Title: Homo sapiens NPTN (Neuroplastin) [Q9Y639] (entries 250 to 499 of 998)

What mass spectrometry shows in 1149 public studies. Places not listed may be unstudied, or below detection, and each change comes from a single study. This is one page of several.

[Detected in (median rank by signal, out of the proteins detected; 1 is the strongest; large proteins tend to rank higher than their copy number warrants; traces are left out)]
BeWo b30 cells; no. 1500 of 4000 (1 study)
visceral adipose tissue; no. 1100 of 2400 (2 studies, 1000 to 1300)
melanoma; no. 2000 of 7300 (3 studies, 1900 to 3100)
Huh7 cells (Homo sapiens with Dengue virus); no. 1000 of 1800 (1 study)
C-28/I2 cells; no. 1500 of 3800 (1 study)
mature monocyte-derived dendritic cells (Homo sapiens with human herpesvirus 1); no. 1400 of 3800 (1 study)
pelvis; no. 1700 of 5400 (1 study)
trophectoderm-like cells; no. 2200 of 8600 (1 study)
OVCAR-3 cells; no. 2200 of 8700 (2 studies, 550 to 3900)
colorectal adenoma; no. 1700 of 5200 (2 studies, 1500 to 1900)
Capan-2 cells; no. 1700 of 4900 (1 study)
skin organoid epidermis; no. 2000 of 7100 (1 study)
1411H cells; no. 1100 of 2100 (1 study)
outer annulus fibrosus; no. 930 of 1500 (1 study)
LPS141 cells; no. 2000 of 6600 (1 study)
Caki-1 cells; no. 1400 of 3400 (1 study)
SK-N-SH cells; no. 1400 of 3300 (1 study)
SaOS-2 cells; no. 1800 of 5400 (2 studies, 750 to 2800)
RH36 cells; no. 1600 of 4300 (1 study)
HEK293A cells; no. 1600 of 4400 (1 study)
alveolar type 2 epithelial cells; no. 1200 of 2600 (1 study)
EA.hy926 cells; no. 2200 of 7900 (2 studies, 1700 to 2600)
SK-N-SH cells (Homo sapiens with Severe acute respiratory syndrome coronavirus 2); no. 1700 of 4600 (1 study)
prostate cancer cells; no. 2200 of 8400 (2 studies, 1900 to 2500)
myoblasts; no. 1400 of 3400 (1 study)
cerebral organoids; no. 1800 of 5700 (8 studies, middle half 1600 to 2200)
brain microvascular endothelial cells; no. 1700 of 4900 (5 studies, 1600 to 2100)
Huh7 cells (Homo sapiens with Poliovirus); no. 1000 of 1800 (1 study)
monocyte-derived mature dendritic cells; no. 1500 of 3900 (1 study)
1321N1 cells; no. 2600 of 11000 (1 study)
HFF-1 cells (Homo sapiens with Human betaherpesvirus 5); no. 1800 of 5100 (1 study)
tumor; no. 1900 of 6200 (1 study)
GSC456 glioblastoma stem cells; no. 2100 of 7000 (1 study)
H1944 cells; no. 1300 of 2700 (1 study)
mature monocyte-derived dendritic cells (Homo sapiens with human herpesvirus 2); no. 1500 of 3800 (1 study)
CHME3 cells; no. 1500 of 3800 (1 study)
SK-N-SH cells (Homo sapiens with Japanese encephalitis virus); no. 1400 of 3200 (1 study)
HCCLM3 cells; no. 1900 of 5800 (1 study)
AGS cells; no. 1800 of 5300 (3 studies, 1800 to 1900)
Purkinje cells; no. 1500 of 3400 (1 study)
monocyte-derived mature dendritic cells (Homo sapiens with Human alphaherpesvirus 2); no. 1600 of 3900 (1 study)
iPSC-derived microglia; no. 2000 of 6500 (3 studies, 1500 to 3800)
diffuse intrinsic pontine glioma cells; no. 1300 of 2600 (1 study)
podocytes; no. 1400 of 2900 (1 study)
BPH1 cells; no. 1000 of 1600 (1 study)
CHLA-266 cells; no. 1300 of 2700 (1 study)
MCF-7 cells; no. 2000 of 6400 (19 studies, middle half 1700 to 2700)
OCI-AML3 cells; no. 1800 of 5200 (2 studies, 1400 to 2300)
cartilage chondrocytes; no. 1400 of 3100 (1 study)
MCF10A cells; no. 1800 of 4900 (8 studies, middle half 1400 to 2400)
PC-3 cells; no. 1900 of 5800 (10 studies, middle half 1500 to 2300)
monocyte-derived dendritic cells; no. 1200 of 2100 (1 study)
myoblasts (Homo sapiens with Zika virus); no. 1500 of 3300 (1 study)
IMR-32 cells; no. 1400 of 3200 (1 study)
CuFi-5 cells; no. 1600 of 3700 (1 study)
monocyte-derived mature dendritic cells (Homo sapiens with Human alphaherpesvirus 1); no. 1600 of 3900 (1 study)
lung adenocarcinoma cells; no. 2200 of 7100 (2 studies, 1700 to 2700)
HBEC3-KT cells; no. 1800 of 4600 (1 study)
786-O cells; no. 1200 of 2200 (1 study)
glomeruli; no. 1600 of 3800 (2 studies, 990 to 2200)
brown adipocytes; no. 1400 of 3100 (1 study)
anterior lens capsule; no. 1900 of 5500 (1 study)
OCI-AML2 cells; no. 1900 of 5200 (2 studies, 1800 to 2000)
mitral valve; no. 1400 of 3000 (1 study)
LGG275 astrocytoma cells; no. 1900 of 5300 (1 study)
ACH-3P cells; no. 1300 of 2600 (1 study)
Huh7 cells (Homo sapiens with Zika virus); no. 1100 of 1800 (1 study)
colon organoids; no. 2300 of 7500 (1 study)
HEK293 cells; no. 2100 of 6500 (40 studies, middle half 1500 to 2900)
WM239A cells; no. 2300 of 7200 (1 study)
skull; no. 1700 of 4200 (2 studies, 1400 to 2100)
NCI-H1568 cells; no. 2300 of 7200 (1 study)
LS180 cells; no. 2800 of 11000 (1 study)
RD cells (Homo sapiens with Enterovirus A71); no. 1400 of 2600 (1 study)
iPSC-derived macrophages; no. 1800 of 4500 (4 studies, 1700 to 3200)
SK-OV-3 cells; no. 1700 of 3900 (3 studies, 1700 to 2600)
NB1 cells; no. 2500 of 8300 (2 studies, 2400 to 2500)
MDA-MB-231 cells; no. 1900 of 4700 (32 studies, middle half 1400 to 2200)
HepG2 cells; no. 2100 of 6200 (19 studies, middle half 1700 to 2600)
oocytes; no. 1200 of 1900 (1 study)
SK-HEP-1 cells; no. 1600 of 3600 (1 study)
PL-21 cells; no. 2100 of 5700 (1 study)
myocardium; no. 1500 of 2800 (1 study)
lung; no. 1900 of 4700 (7 studies, 900 to 2700)
MV4-11 cells; no. 2200 of 6300 (6 studies, 1500 to 3900)
UPMD2 cells; no. 1500 of 3200 (1 study)
Ishikawa cells; no. 2000 of 5400 (2 studies, 1900 to 2100)
esophagus; no. 2100 of 5800 (3 studies, 580 to 3000)
UPMM2 cells; no. 1500 of 3000 (1 study)
stem cell-derived cerebral organoids; no. 2000 of 5600 (1 study)
451Lu cells; no. 1700 of 4000 (1 study)
H1975 cells; no. 1500 of 3000 (1 study)
VCaP cells; no. 2200 of 6300 (2 studies, 1500 to 2800)
pancreatic cancer cells; no. 2200 of 6300 (3 studies, 1900 to 2200)
H4 cells; no. 2000 of 5100 (1 study)
right atrium; no. 2000 of 5200 (2 studies, 1900 to 2100)
A431 cells; no. 2500 of 8000 (2 studies, 1500 to 3400)
pancreas; no. 2100 of 5500 (2 studies, 310 to 3800)
Flp-In T-REx 293 cells; no. 2500 of 8300 (1 study)
granulosa cells; no. 1800 of 4000 (4 studies, 1000 to 2300)
left ventricle; no. 2000 of 5000 (5 studies, 1200 to 2300)
RPE1 cells; no. 1900 of 4600 (3 studies, 1600 to 3500)
gastric cancer cell lines; no. 2400 of 7500 (1 study)
left atrium; no. 2000 of 5300 (1 study)
low-grade serous ovarian cancer cells; no. 1600 of 3400 (1 study)
exocrine pancreas; no. 2100 of 5800 (2 studies, 2000 to 2200)
MM6 cells; no. 2200 of 5900 (1 study)
breast; no. 2100 of 5900 (3 studies, 1200 to 2800)
jejunal enteroids; no. 2300 of 6700 (1 study)
143B cells; no. 1900 of 4500 (1 study)
HUVEC; no. 2200 of 6300 (6 studies, 1100 to 3300)
CD4+ CAR-T cells; no. 2000 of 5100 (1 study)
KGN cells; no. 1800 of 4100 (3 studies, 970 to 2400)
RPTEC/TERT1 cells; no. 1800 of 4000 (1 study)
Caki-2 cells; no. 1600 of 3300 (1 study)
LN-229 cells; no. 1500 of 2900 (1 study)
neuroepithelial stem cells; no. 1600 of 3200 (1 study)
heart left ventricle; no. 2400 of 6800 (2 studies, 1000 to 3700)
NBL-S cells; no. 1800 of 3900 (1 study)
breast tumor; no. 2000 of 4700 (4 studies, 1300 to 2100)
SF188 cells; no. 1500 of 2800 (1 study)
THP-1 cells; no. 2200 of 5900 (13 studies, middle half 1800 to 2900)
NB4 cells; no. 2000 of 4900 (2 studies, 1800 to 2300)
urothelial tumor cells; no. 1800 of 3700 (1 study)
carotid atherosclerotic plaque; no. 1600 of 3000 (2 studies, 1000 to 2200)
small airway; no. 1500 of 2600 (1 study)
HSC-6 cells; no. 1700 of 3200 (1 study)
Mono-Mac-6 cells; no. 2300 of 6000 (1 study)
bone marrow mesenchymal progenitor cells; no. 1700 of 3500 (1 study)
A549 cells (Homo sapiens with Human adenovirus C serotype 5); no. 2200 of 5600 (1 study)
THP-1 macrophages; no. 2000 of 4800 (9 studies, middle half 1400 to 2100)
SK-MEL-2 cells; no. 2400 of 6600 (1 study)
telencephalic organoids; no. 2300 of 5900 (1 study)
monocytes; no. 1600 of 2900 (2 studies, 1300 to 1900)
adrenal gland; no. 2100 of 4900 (2 studies, 1600 to 2600)
prostate; no. 1500 of 2500 (3 studies, 1300 to 1900)
MFM223 and MDA-MB-231 cells; no. 2500 of 6900 (1 study)
EBC-1 cells; no. 2100 of 5000 (2 studies, 970 to 3200)
HL-60 cells; no. 2200 of 5500 (4 studies, 750 to 3900)
hTERT RPE-1 cells; no. 2500 of 7100 (3 studies, 1400 to 4800)
kidney; no. 1700 of 3200 (3 studies, 930 to 1700)
liver spheroids; no. 2300 of 5900 (1 study)
urothelial tumoroids; no. 1800 of 3800 (1 study)
HT-29 cells; no. 2600 of 7500 (5 studies, 1800 to 2600)
LS1034 cells; no. 2600 of 7900 (1 study)
coronary artery endothelial cells; no. 2100 of 4700 (3 studies, 1400 to 2400)
CD8+ T cell clones; no. 1600 of 2800 (1 study)
sperm; no. 2100 of 5000 (3 studies, 2100 to 2400)
K029A cells; no. 2400 of 6600 (1 study)
SCC-25 cells; no. 1700 of 3300 (1 study)
H441 cells; no. 2600 of 7600 (3 studies, 1300 to 2800)
kidney cortex; no. 2400 of 6200 (1 study)
HAP1 cells; no. 2500 of 7100 (10 studies, middle half 2000 to 3500)
Caco-2 cells (Homo sapiens with Severe acute respiratory syndrome coronavirus 2); no. 2200 of 5100 (4 studies, 1500 to 3500)
HCT-15 cells; no. 2300 of 5900 (2 studies, 1400 to 3300)
primary hepatocytes; no. 2200 of 5400 (2 studies, 2200 to 2300)
neutrophils; no. 1700 of 3100 (4 studies, 880 to 2300)
ACHN cells; no. 1800 of 3400 (1 study)
ML-2 cells; no. 2300 of 5800 (1 study)
blood neutrophils; no. 1900 of 3800 (9 studies, middle half 870 to 2200)
PeTa cells; no. 1800 of 3700 (1 study)
PLB-985 cells; no. 2300 of 5900 (1 study)
Ewing sarcoma cells; no. 2600 of 7300 (1 study)
HFE145 cells; no. 1500 of 2400 (1 study)
KG-1a cells; no. 2400 of 6000 (1 study)
SIG-M5 cells; no. 2300 of 5800 (1 study)
iPSC-derived midbrain progenitor cells; no. 2500 of 6700 (1 study)
skin tumor; no. 2500 of 6500 (1 study)
DAOY cells; no. 2400 of 5900 (2 studies, 2200 to 2500)
HPAF-II cells; no. 1900 of 3800 (2 studies, 1700 to 2100)
MKL-1 cells (Homo sapiens with Merkel cell polyomavirus); no. 1900 of 3900 (1 study)
leukemic stem/progenitor cells; no. 2700 of 7800 (1 study)
NCI-H838 cells; no. 1700 of 3100 (1 study)
CD4+ T cells; no. 2700 of 7700 (2 studies, 1900 to 3500)
NCI-H1650 cells; no. 1800 of 3300 (1 study)
LM3 cells; no. 2200 of 5300 (1 study)
NCI-H1975 cells; no. 2800 of 7900 (1 study)
nasal epithelium ALI culture; no. 2000 of 4300 (1 study)
T-REx-293 cells; no. 2600 of 7100 (2 studies, 2500 to 2700)
92-1 cells; no. 1700 of 2900 (1 study)
NCI-H660 cells; no. 3000 of 9500 (1 study)
AsPC-1 cells; no. 2100 of 4600 (2 studies, 1700 to 2500)
SW48 cells; no. 1800 of 3400 (1 study)
HepaRG cells; no. 1500 of 2400 (1 study)
activated CD4+ T cells; no. 1800 of 3400 (1 study)
stratum corneum; no. 1900 of 3500 (1 study)
nasal epithelium ALI culture (Homo sapiens with Severe acute respiratory syndrome coronavirus 2); no. 2100 of 4300 (1 study)
LNCaP cells; no. 2500 of 6400 (4 studies, 1600 to 3100)
thyroid gland; no. 2000 of 4100 (2 studies, 1600 to 2500)
bone marrow mesenchymal stem cells; no. 2300 of 5500 (2 studies, 2000 to 2700)
peripheral blood AML blasts; no. 2300 of 5500 (1 study)
A549 cells (Homo sapiens with Severe acute respiratory syndrome coronavirus 2); no. 2100 of 4500 (3 studies, 1000 to 2200)
U937 cells; no. 2400 of 5800 (5 studies, 1100 to 4600)
HMC3 cells; no. 2900 of 8100 (2 studies, 1500 to 4200)
HCT116 cells; no. 2500 of 6100 (22 studies, middle half 1700 to 3100)
PNT1A cells; no. 2300 of 5300 (1 study)
MOLM-13 cells; no. 2400 of 5800 (3 studies, 860 to 2700)
WaGa cells (Homo sapiens with Merkel cell polyomavirus); no. 2100 of 4200 (1 study)
WPMY-1 cells; no. 1800 of 3100 (1 study)
epithelium overlying fibroblastic foci; no. 1600 of 2500 (1 study)
Mast97 cells; no. 3000 of 8700 (1 study)
tumor pericytes; no. 2400 of 5600 (1 study)
lung tumor; no. 2200 of 4700 (5 studies, 1400 to 2500)
MEL202 R625G-DEG cells; no. 2900 of 7900 (1 study)
renal proximal tubular epithelial cells; no. 2800 of 7500 (1 study)
OCI-AML5 cells; no. 2500 of 5900 (1 study)
OMM2.5 cells; no. 1900 of 3400 (1 study)
trophoblast stem cells; no. 2300 of 5200 (2 studies, 2300 to 2400)
colon mucosa; no. 2000 of 3700 (4 studies, 1700 to 2200)
HEK293T cells; no. 2500 of 5700 (32 studies, middle half 1900 to 3000)
MCF7-TR cells; no. 1800 of 3100 (1 study)
Caco-2 cells; no. 2300 of 4900 (6 studies, 1600 to 4400)
ileum; no. 1900 of 3500 (1 study)
A375 cells; no. 2600 of 6100 (11 studies, middle half 2200 to 2700)
ME-1 cells; no. 2500 of 5800 (1 study)
HFFF-TERT fibroblasts (Homo sapiens with Vaccinia virus); no. 2700 of 6900 (2 studies, 2500 to 3000)
293T cells; no. 2400 of 5400 (2 studies, 1900 to 2900)
A549-ACE2 cells (Homo sapiens with Severe acute respiratory syndrome coronavirus 2); no. 2500 of 5700 (3 studies, 1000 to 4000)
organotypic epidermis; no. 2700 of 6700 (1 study)
ascending colon; no. 1600 of 2300 (1 study)
iPSC-derived retinal pigment epithelium; no. 2900 of 7600 (1 study)
low-grade serous ovarian carcinoma cell lines; no. 2400 of 5500 (1 study)
placental villi; no. 1900 of 3200 (1 study)
MO3.13 cells; no. 1900 of 3100 (1 study)
peripheral blood leukemia cells; no. 2500 of 5600 (3 studies, 2300 to 3100)
A2780 cells; no. 2800 of 7300 (3 studies, 2700 to 4200)
A-498 cells; no. 2400 of 5300 (2 studies, 1400 to 3500)
liver metastasis; no. 2800 of 7000 (1 study)
intracellular in epithelial cells (Pseudomonas aeruginosa with Homo sapiens); no. 2200 of 4200 (1 study)
SNU-387 cells; no. 2700 of 6300 (2 studies, 1800 to 3500)
paraganglioma; no. 2000 of 3500 (1 study)
HMEC-1 cells; no. 1900 of 3300 (1 study)
choroid plexus organoids; no. 2700 of 6300 (1 study)
293T cells (Homo sapiens with Severe acute respiratory syndrome coronavirus 2); no. 2900 of 7600 (1 study)
BT-549 cells; no. 2600 of 5900 (4 studies, 1900 to 4800)
ABC-1 cells; no. 1900 of 3300 (1 study)
dermal lymphatic endothelial cells; no. 2300 of 4600 (1 study)
HFFF-TERT fibroblasts (Homo sapiens with human cytomegalovirus); no. 2900 of 7300 (1 study)
renal proximal tubular epithelial cells (Homo sapiens with BK polyomavirus); no. 2900 of 7500 (1 study)
OCI cells; no. 1700 of 2600 (1 study)
2102Ep cells; no. 1900 of 3200 (1 study)
Panc-1 cells; no. 2700 of 6200 (6 studies, 1500 to 3500)
frontal lobe; no. 1900 of 3000 (1 study)
pancreatic tumor epithelium; no. 1900 of 3200 (1 study)
Jurkat cells; no. 2800 of 7000 (10 studies, middle half 2200 to 3500)
A549-ACE2 cells; no. 2600 of 5700 (3 studies, 1100 to 3900)
HFFF-TERT fibroblasts; no. 2800 of 6900 (2 studies, 2500 to 3200)
induced regulatory T cells; no. 2000 of 3500 (1 study)
left ventricle myocardium; no. 1800 of 2700 (1 study)
osteosarcoma cells; no. 2900 of 7100 (1 study)